Title: XP_020950359.1 – 60S ribosomal protein L18, Sus scrofa

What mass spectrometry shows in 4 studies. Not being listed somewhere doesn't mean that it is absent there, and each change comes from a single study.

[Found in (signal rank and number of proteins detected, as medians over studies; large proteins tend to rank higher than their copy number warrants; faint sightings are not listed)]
muscle satellite cells; rank 110 of 2700 (1 study)
maxillary alveolar bone; rank 120 of 430 (1 study)
mandibular alveolar bone; rank 130 of 400 (1 study)
skeletal muscle (thigh); rank 340 of 1700 (1 study)
skeletal muscle (upper arm); rank 330 of 1600 (1 study)
skeletal muscle; rank 560 of 1800 (2 studies, 400 to 720)
biceps femoris muscle; rank 420 of 910 (1 study)
triceps brachii muscle; rank 440 of 950 (1 study)
heart; rank 940 of 1700 (1 study)